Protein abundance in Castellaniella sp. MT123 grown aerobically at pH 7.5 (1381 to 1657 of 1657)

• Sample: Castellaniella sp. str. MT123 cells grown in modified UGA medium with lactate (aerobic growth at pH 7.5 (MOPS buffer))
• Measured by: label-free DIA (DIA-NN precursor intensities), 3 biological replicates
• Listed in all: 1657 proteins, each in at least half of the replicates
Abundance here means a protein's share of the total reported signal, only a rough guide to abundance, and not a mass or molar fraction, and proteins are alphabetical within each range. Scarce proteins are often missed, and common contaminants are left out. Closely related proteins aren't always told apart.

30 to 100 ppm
{"gene": "GFF1025", "protein_name": "hypothetical protein"}
{"gene": "GFF1079", "protein_name": "Undecaprenyl phosphate-alpha-4-amino-4-deoxy-L-arabinose arabinosyl transferase"}
{"gene": "GFF1132", "protein_name": "Putative aliphatic sulfonates transport permease protein SsuC"}
{"gene": "GFF1290", "protein_name": "hypothetical protein"}
{"gene": "GFF1383", "protein_name": "DNA polymerase III subunit delta"}
{"gene": "GFF1467", "protein_name": "hypothetical protein"}
{"gene": "GFF1479", "protein_name": "Inorganic triphosphatase"}
{"gene": "GFF1619", "protein_name": "Chemotaxis protein PomA"}
{"gene": "GFF1798", "protein_name": "2,5-dichloro-2,5-cyclohexadiene-1,4-diol dehydrogenase"}
{"gene": "GFF1853", "protein_name": "Low molecular weight protein-tyrosine-phosphatase YfkJ"}
{"gene": "GFF1856", "protein_name": "LexA repressor"}
{"gene": "GFF2061", "protein_name": "Acetate kinase"}
{"gene": "GFF2199", "protein_name": "Acyl-CoA thioesterase YbgC"}
{"gene": "GFF2208", "protein_name": "hypothetical protein"}
{"gene": "GFF2466", "protein_name": "hypothetical protein"}
{"gene": "GFF2726", "protein_name": "hypothetical protein"}
{"gene": "GFF3075", "protein_name": "3-oxoacyl-[acyl-carrier-protein] reductase FabG"}
{"gene": "GFF493", "protein_name": "N-carbamoyl-D-amino acid hydrolase"}
{"gene": "GFF527", "protein_name": "Leucine-, isoleucine-, valine-, threonine-, and alanine-binding protein"}
{"gene": "GFF619", "protein_name": "HTH-type transcriptional regulator HexR"}
{"gene": "GFF651", "protein_name": "Dihydrofolate reductase"}
{"gene": "GFF902", "protein_name": "Phosphoheptose isomerase"}

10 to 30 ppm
{"symbol": "GFF1", "name": "hypothetical protein"}
{"symbol": "GFF100", "name": "hypothetical protein"}
{"symbol": "GFF1027", "name": "hypothetical protein"}
{"symbol": "GFF103", "name": "hypothetical protein"}
{"symbol": "GFF1030", "name": "3-oxoacyl-[acyl-carrier-protein] reductase FabG"}
{"symbol": "GFF1039", "name": "Protein-methionine-sulfoxide reductase catalytic subunit MsrP"}
{"symbol": "GFF1042", "name": "24 kDa outer membrane protein"}
{"symbol": "GFF1046", "name": "NADH dehydrogenase-like protein"}
{"symbol": "GFF1056", "name": "Response regulator PleD"}
{"symbol": "GFF1081", "name": "Chitooligosaccharide deacetylase ChbG"}
{"symbol": "GFF1099", "name": "Apolipoprotein N-acyltransferase"}
{"symbol": "GFF11", "name": "Methyl-accepting chemotaxis protein IV"}
{"symbol": "GFF1108", "name": "S-adenosylmethionine:tRNA ribosyltransferase-isomerase"}
{"symbol": "GFF1123", "name": "Ribosomal RNA small subunit methyltransferase E"}
{"symbol": "GFF1129", "name": "Recombination protein RecR"}
{"symbol": "GFF1140", "name": "Putative pyrimidine permease RutG"}
{"symbol": "GFF1155", "name": "Transcriptional activator protein CopR"}
{"symbol": "GFF1183", "name": "Lipoteichoic acid synthase 2"}
{"symbol": "GFF1200", "name": "DNA replication and repair protein RecF"}
{"symbol": "GFF1203", "name": "hypothetical protein"}
{"symbol": "GFF1232", "name": "hypothetical protein"}
{"symbol": "GFF1270", "name": "CRISPR-associated nuclease/helicase Cas3 subtype I-F/YPEST"}
{"symbol": "GFF1297", "name": "hypothetical protein"}
{"symbol": "GFF1332", "name": "2-succinyl-6-hydroxy-2,4-cyclohexadiene-1-carboxy late synthase"}
{"symbol": "GFF136", "name": "Putative cytochrome P450 YjiB"}
{"symbol": "GFF1366", "name": "Spermidine/putrescine import ATP-binding protein PotA"}
{"symbol": "GFF137", "name": "Putative glutamine amidotransferase YafJ"}
{"symbol": "GFF141", "name": "HTH-type transcriptional repressor RspR"}
{"symbol": "GFF143", "name": "4-hydroxy-tetrahydrodipicolinate synthase"}
{"symbol": "GFF1469", "name": "Multidrug resistance protein MdtN"}
{"symbol": "GFF1473", "name": "Toluene efflux pump outer membrane protein TtgF"}
{"symbol": "GFF149", "name": "Aldehyde dehydrogenase PuuC"}
{"symbol": "GFF1495", "name": "HTH-type transcriptional regulator DmlR"}
{"symbol": "GFF1508", "name": "Ktr system potassium uptake protein A"}
{"symbol": "GFF1512", "name": "putative D-xylose utilization operon transcriptional repressor"}
{"symbol": "GFF1519", "name": "Acetophenone carboxylase delta subunit"}
{"symbol": "GFF1530", "name": "Putative 3-methyladenine DNA glycosylase"}
{"symbol": "GFF1563", "name": "4-aminobutyrate aminotransferase PuuE"}
{"symbol": "GFF1574", "name": "hypothetical protein"}
{"symbol": "GFF1583", "name": "Multidrug resistance protein MdtN"}
{"symbol": "GFF1584", "name": "Solvent efflux pump outer membrane protein SrpC"}
{"symbol": "GFF1612", "name": "Oxaloacetate decarboxylase"}
{"symbol": "GFF1631", "name": "DNA polymerase III subunit delta'"}
{"symbol": "GFF1633", "name": "Endolytic murein transglycosylase"}
{"symbol": "GFF1652", "name": "Regulator of sigma-E protease RseP"}
{"symbol": "GFF1654", "name": "Phosphatidate cytidylyltransferase"}
{"symbol": "GFF1661", "name": "Bifunctional uridylyltransferase/uridylyl-removing enzyme"}
{"symbol": "GFF1677", "name": "Copper-transporting P-type ATPase"}
{"symbol": "GFF1702", "name": "hypothetical protein"}
{"symbol": "GFF1704", "name": "tRNA-dihydrouridine(20/20a) synthase"}
{"symbol": "GFF1726", "name": "5-methyltetrahydropteroyltriglutamate--homocystei ne methyltransferase"}
{"symbol": "GFF1735", "name": "hypothetical protein"}
{"symbol": "GFF1738", "name": "Antitoxin YefM"}
{"symbol": "GFF1743", "name": "hypothetical protein"}
{"symbol": "GFF1755", "name": "CDP-glucose 4,6-dehydratase"}
{"symbol": "GFF1759", "name": "hypothetical protein"}
{"symbol": "GFF1761", "name": "hypothetical protein"}
{"symbol": "GFF1765", "name": "hypothetical protein"}
{"symbol": "GFF177", "name": "hypothetical protein"}
{"symbol": "GFF1776", "name": "hypothetical protein"}
{"symbol": "GFF1785", "name": "hypothetical protein"}
{"symbol": "GFF1817", "name": "Sulfate transport system permease protein CysW"}
{"symbol": "GFF1821", "name": "Transcription elongation factor GreB"}
{"symbol": "GFF183", "name": "Alcohol dehydrogenase cytochrome c subunit"}
{"symbol": "GFF1832", "name": "hypothetical protein"}
{"symbol": "GFF1849", "name": "Iron-binding protein IscA"}
{"symbol": "GFF1854", "name": "UvrABC system protein B"}
{"symbol": "GFF1873", "name": "Bicarbonate transport system permease protein CmpB"}
{"symbol": "GFF1880", "name": "Lipoprotein signal peptidase"}
{"symbol": "GFF1920", "name": "Type-1 restriction enzyme R protein"}
{"symbol": "GFF1921", "name": "putative type I restriction enzymeP M protein"}
{"symbol": "GFF1927", "name": "7-cyano-7-deazaguanine synthase"}
{"symbol": "GFF1945", "name": "1,4-dihydroxy-2-naphthoyl-CoA synthase"}
{"symbol": "GFF1946", "name": "4-formylbenzenesulfonate dehydrogenase TsaC1/TsaC2"}
{"symbol": "GFF1959", "name": "Modulator of FtsH protease HflK"}
{"symbol": "GFF1975", "name": "sn-glycerol-3-phosphate import ATP-binding protein UgpC"}
{"symbol": "GFF1986", "name": "Nitrogen regulation protein NR(II)"}
{"symbol": "GFF2008", "name": "Lipopolysaccharide export system ATP-binding protein LptB"}
{"symbol": "GFF2049", "name": "Transcriptional regulatory protein CusR"}
{"symbol": "GFF208", "name": "hypothetical protein"}
{"symbol": "GFF2086", "name": "Protein-L-isoaspartate O-methyltransferase"}
{"symbol": "GFF2089", "name": "tRNA N6-adenosine threonylcarbamoyltransferase"}
{"symbol": "GFF2095", "name": "hypothetical protein"}
{"symbol": "GFF2096", "name": "Bifunctional NAD(P)H-hydrate repair enzyme Nnr"}
{"symbol": "GFF2098", "name": "RecBCD enzyme subunit RecD"}
{"symbol": "GFF2099", "name": "RecBCD enzyme subunit RecB"}
{"symbol": "GFF2100", "name": "RecBCD enzyme subunit RecC"}
{"symbol": "GFF2108", "name": "Daunorubicin/doxorubicin resistance ATP-binding protein DrrA"}
{"symbol": "GFF2114", "name": "Solute-binding protein"}
{"symbol": "GFF2123", "name": "hypothetical protein"}
{"symbol": "GFF2146", "name": "C4-dicarboxylate transport transcriptional regulatory protein DctD"}
{"symbol": "GFF2183", "name": "putative nicotinate-nucleotide adenylyltransferase"}
{"symbol": "GFF2188", "name": "Leucine-responsive regulatory protein"}
{"symbol": "GFF2191", "name": "Peptide methionine sulfoxide reductase MsrA 2"}
{"symbol": "GFF2197", "name": "RNA pyrophosphohydrolase"}
{"symbol": "GFF2206", "name": "Soluble epoxide hydrolase"}
{"symbol": "GFF2212", "name": "Galactose/methyl galactoside import ATP-binding protein MglA"}
{"symbol": "GFF2226", "name": "Spermidine/putrescine import ATP-binding protein PotA"}
{"symbol": "GFF224", "name": "tRNA 2-selenouridine synthase"}
{"symbol": "GFF225", "name": "Selenide, water dikinase"}
{"symbol": "GFF2255", "name": "Thiamine-monophosphate kinase"}
{"symbol": "GFF2320", "name": "hypothetical protein"}
{"symbol": "GFF2324", "name": "DNA polymerase III subunit epsilon"}
{"symbol": "GFF2336", "name": "Leu/Ile/Val-binding protein"}
{"symbol": "GFF2345", "name": "Anhydro-N-acetylmuramic acid kinase"}
{"symbol": "GFF2346", "name": "Iron-sulfur cluster insertion protein ErpA"}
{"symbol": "GFF2381", "name": "Transcriptional activatory protein BadR"}
{"symbol": "GFF2391", "name": "Leucine-responsive regulatory protein"}
{"symbol": "GFF2394", "name": "HTH-type transcriptional regulator PrtR"}
{"symbol": "GFF2399", "name": "Adenine DNA glycosylase"}
{"symbol": "GFF2403", "name": "Cell shape-determining protein MreC"}
{"symbol": "GFF2405", "name": "Glutamyl-tRNA(Gln) amidotransferase subunit C"}
{"symbol": "GFF2430", "name": "GDP-6-deoxy-D-mannose reductase"}
{"symbol": "GFF2438", "name": "hypothetical protein"}
{"symbol": "GFF2451", "name": "hypothetical protein"}
{"symbol": "GFF2464", "name": "hypothetical protein"}
{"symbol": "GFF2476", "name": "hypothetical protein"}
{"symbol": "GFF2501", "name": "Type III pantothenate kinase"}
{"symbol": "GFF2510", "name": "Cytochrome c-555"}
{"symbol": "GFF2523", "name": "Iron(3+)-hydroxamate import ATP-binding protein FhuC"}
{"symbol": "GFF2550", "name": "hypothetical protein"}
{"symbol": "GFF2558", "name": "Leucine-, isoleucine-, valine-, threonine-, and alanine-binding protein"}
{"symbol": "GFF2575", "name": "Leucine-, isoleucine-, valine-, threonine-, and alanine-binding protein"}
{"symbol": "GFF2582", "name": "Transcriptional repressor PaaX"}
{"symbol": "GFF259", "name": "hypothetical protein"}
{"symbol": "GFF2624", "name": "hypothetical protein"}
{"symbol": "GFF2634", "name": "L-2-hydroxyglutarate oxidase LhgO"}
{"symbol": "GFF2655", "name": "hypothetical protein"}
{"symbol": "GFF2660", "name": "Putative hydroxypyruvate reductase"}
{"symbol": "GFF2667", "name": "Uric acid degradation bifunctional protein"}
{"symbol": "GFF2671", "name": "Carbon monoxide dehydrogenase small chain"}
{"symbol": "GFF2681", "name": "2,3-diketo-L-gulonate TRAP transporter small permease protein YiaM"}
{"symbol": "GFF2688", "name": "Solute-binding protein"}
{"symbol": "GFF2698", "name": "hypothetical protein"}
{"symbol": "GFF2704", "name": "Methylmalonyl-CoA carboxyltransferase 12S subunit"}
{"symbol": "GFF2731", "name": "3-hydroxyisobutyrate dehydrogenase"}
{"symbol": "GFF274", "name": "NADPH-dependent 7-cyano-7-deazaguanine reductase"}
{"symbol": "GFF2747", "name": "hypothetical protein"}
{"symbol": "GFF2750", "name": "hypothetical protein"}
{"symbol": "GFF2753", "name": "hypothetical protein"}
{"symbol": "GFF2773", "name": "Shikimate kinase 1"}
{"symbol": "GFF2777", "name": "Inner membrane transport protein YajR"}
{"symbol": "GFF2787", "name": "Imidazolonepropionase"}
{"symbol": "GFF2795", "name": "Acryloyl-CoA reductase (NADH)"}
{"symbol": "GFF2798", "name": "Uric acid transporter UacT"}
{"symbol": "GFF2806", "name": "hypothetical protein"}
{"symbol": "GFF2852", "name": "High-affinity branched-chain amino acid transport ATP-binding protein LivF"}
{"symbol": "GFF2911", "name": "Sec-independent protein translocase protein TatC"}
{"symbol": "GFF2916", "name": "Phosphoribosyl-AMP cyclohydrolase"}
{"symbol": "GFF2997", "name": "Exodeoxyribonuclease 7 small subunit"}
{"symbol": "GFF30", "name": "Flagellum-specific ATP synthase"}
{"symbol": "GFF3017", "name": "All-trans-phytoene synthase"}
{"symbol": "GFF3018", "name": "Phytoene synthase"}
{"symbol": "GFF3032", "name": "dTDP-4-dehydrorhamnose reductase"}
{"symbol": "GFF3038", "name": "GDP-mannose-dependent alpha-(1-6)-phosphatidylinositol monomannoside mannosyltransferase"}
{"symbol": "GFF3042", "name": "Lipopolysaccharide core biosynthesis protein RfaG"}
{"symbol": "GFF3045", "name": "Lipid A export ATP-binding/permease protein MsbA"}
{"symbol": "GFF3057", "name": "Ribonuclease P protein component"}
{"symbol": "GFF316", "name": "Ubiquinone biosynthesis O-methyltransferase"}
{"symbol": "GFF320", "name": "hypothetical protein"}
{"symbol": "GFF324", "name": "hypothetical protein"}
{"symbol": "GFF392", "name": "High-affinity branched-chain amino acid transport ATP-binding protein LivF"}
{"symbol": "GFF40", "name": "hypothetical protein"}
{"symbol": "GFF412", "name": "Electron transfer flavoprotein subunit alpha"}
{"symbol": "GFF419", "name": "Ferredoxin--NAD(P)(+) reductase fdr"}
{"symbol": "GFF425", "name": "3',5'-cyclic adenosine monophosphate phosphodiesterase CpdA"}
{"symbol": "GFF434", "name": "Guanidinobutyrase"}
{"symbol": "GFF464", "name": "Multidrug resistance protein MdtB"}
{"symbol": "GFF47", "name": "Flagellar basal-body rod protein FlgG"}
{"symbol": "GFF474", "name": "hypothetical protein"}
{"symbol": "GFF483", "name": "ATP-dependent DNA helicase RecQ"}
{"symbol": "GFF50", "name": "Basal-body rod modification protein FlgD"}
{"symbol": "GFF535", "name": "2-epi-5-epi-valiolone synthase"}
{"symbol": "GFF537", "name": "hypothetical protein"}
{"symbol": "GFF538", "name": "Putative heme-dependent peroxidase"}
{"symbol": "GFF565", "name": "Large ribosomal RNA subunit accumulation protein YceD"}
{"symbol": "GFF569", "name": "Ribosomal large subunit pseudouridine synthase C"}
{"symbol": "GFF574", "name": "GTP pyrophosphokinase"}
{"symbol": "GFF607", "name": "2-C-methyl-D-erythritol 2,4-cyclodiphosphate synthase"}
{"symbol": "GFF608", "name": "2-C-methyl-D-erythritol 4-phosphate cytidylyltransferase"}
{"symbol": "GFF609", "name": "KHG/KDPG aldolase"}
{"symbol": "GFF611", "name": "2-dehydro-3-deoxygluconokinase"}
{"symbol": "GFF646", "name": "tRNA dimethylallyltransferase"}
{"symbol": "GFF648", "name": "DnaA regulatory inactivator Hda"}
{"symbol": "GFF659", "name": "High-affinity branched-chain amino acid transport ATP-binding protein LivF"}
{"symbol": "GFF674", "name": "Ferrous-iron efflux pump FieF"}
{"symbol": "GFF692", "name": "hypothetical protein"}
{"symbol": "GFF696", "name": "3-ketoacyl-CoA thiolase"}
{"symbol": "GFF725", "name": "Type-1 restriction enzyme R protein"}
{"symbol": "GFF726", "name": "hypothetical protein"}
{"symbol": "GFF739", "name": "Formamidopyrimidine-DNA glycosylase"}
{"symbol": "GFF747", "name": "2-hydroxymuconic semialdehyde dehydrogenase"}
{"symbol": "GFF75", "name": "hypothetical protein"}
{"symbol": "GFF772", "name": "Arsenical resistance operon trans-acting repressor ArsD"}
{"symbol": "GFF809", "name": "UDP-3-O-acyl-N-acetylglucosamine deacetylase"}
{"symbol": "GFF828", "name": "Lipopolysaccharide export system ATP-binding protein LptB"}
{"symbol": "GFF840", "name": "Transcriptional regulatory protein FixJ"}
{"symbol": "GFF851", "name": "Peptide chain release factor RF1"}
{"symbol": "GFF86", "name": "Multidrug export protein EmrA"}
{"symbol": "GFF885", "name": "Ribosomal RNA small subunit methyltransferase B"}
{"symbol": "GFF889", "name": "tRNA (cytidine(34)-2'-O)-methyltransferase"}
{"symbol": "GFF912", "name": "Lipopolysaccharide export system protein LptC"}
{"symbol": "GFF914", "name": "Arabinose 5-phosphate isomerase KdsD"}
{"symbol": "GFF924", "name": "D-amino acid dehydrogenase 1"}
{"symbol": "GFF934", "name": "Phosphate regulon transcriptional regulatory protein PhoB"}
{"symbol": "GFF939", "name": "D-beta-D-heptose 1-phosphate adenylyltransferase"}
{"symbol": "GFF955", "name": "hypothetical protein"}
{"symbol": "GFF995", "name": "sn-glycerol-3-phosphate import ATP-binding protein UgpC"}

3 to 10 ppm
{"gene": "GFF1023", "description": "Undecaprenyl-phosphate mannosyltransferase"}
{"gene": "GFF1076", "description": "hypothetical protein"}
{"gene": "GFF1085", "description": "Molybdenum cofactor guanylyltransferase"}
{"gene": "GFF1101", "description": "Endoribonuclease YbeY"}
{"gene": "GFF1156", "description": "Virulence sensor histidine kinase PhoQ"}
{"gene": "GFF1278", "description": "Formimidoylglutamase"}
{"gene": "GFF1279", "description": "Glutamine transport ATP-binding protein GlnQ"}
{"gene": "GFF1288", "description": "UDP-2,3-diacylglucosamine hydrolase"}
{"gene": "GFF1339", "description": "Shikimate kinase"}
{"gene": "GFF1370", "description": "Calcium-transporting ATPase 1"}
{"gene": "GFF1468", "description": "Nucleoid occlusion factor SlmA"}
{"gene": "GFF1535", "description": "hypothetical protein"}
{"gene": "GFF1601", "description": "hypothetical protein"}
{"gene": "GFF1751", "description": "GDP-6-deoxy-D-mannose reductase"}
{"gene": "GFF1768", "description": "Zinc-dependent sulfurtransferase SufU"}
{"gene": "GFF1775", "description": "ECF RNA polymerase sigma factor SigK"}
{"gene": "GFF2005", "description": "hypothetical protein"}
{"gene": "GFF2007", "description": "High-affinity branched-chain amino acid transport ATP-binding protein LivF"}
{"gene": "GFF2024", "description": "hypothetical protein"}
{"gene": "GFF2054", "description": "Thiol:disulfide interchange protein DsbD"}
{"gene": "GFF2271", "description": "HTH-type transcriptional repressor RspR"}
{"gene": "GFF2321", "description": "tRNA 2-thiocytidine biosynthesis protein TtcA"}
{"gene": "GFF235", "description": "hypothetical protein"}
{"gene": "GFF2441", "description": "PGL/p-HBAD biosynthesis glycosyltransferase"}
{"gene": "GFF2508", "description": "Hercynine oxygenase"}
{"gene": "GFF2548", "description": "Multifunctional CCA protein"}
{"gene": "GFF2564", "description": "Dimethyl sulfoxide/trimethylamine N-oxide reductase"}
{"gene": "GFF2666", "description": "Ureidoglycolate lyase"}
{"gene": "GFF2721", "description": "Hydrogen peroxide-inducible genes activator"}
{"gene": "GFF2846", "description": "Citrate synthase 2"}
{"gene": "GFF2944", "description": "D-alanyl-D-alanine dipeptidase"}
{"gene": "GFF3109", "description": "hypothetical protein"}
{"gene": "GFF438", "description": "Hydrogen peroxide-inducible genes activator"}
{"gene": "GFF53", "description": "Flagella basal body P-ring formation protein FlgA"}
{"gene": "GFF578", "description": "Electron transport complex subunit RsxB"}
{"gene": "GFF643", "description": "N-acetylmuramoyl-L-alanine amidase AmiC"}
{"gene": "GFF665", "description": "HTH-type transcriptional regulator CysL"}
{"gene": "GFF727", "description": "hypothetical protein"}
{"gene": "GFF729", "description": "Adenosine monophosphate-protein transferase SoFic"}
{"gene": "GFF812", "description": "Cell division protein FtsQ"}
{"gene": "GFF895", "description": "Murein hydrolase activator EnvC"}
{"gene": "GFF917", "description": "ATP-binding/permease protein CydD"}
{"gene": "GFF937", "description": "hypothetical protein"}

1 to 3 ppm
{"gene": "GFF1470", "description": "putative ABC transporter ATP-binding protein YbhF"}
{"gene": "GFF839", "description": "Sensor histidine kinase TmoS"}
{"gene": "GFF85", "description": "Outer membrane protein OprM"}

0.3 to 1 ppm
{"gene": "GFF1985", "protein": "Nitrogen regulation protein NR(I)"}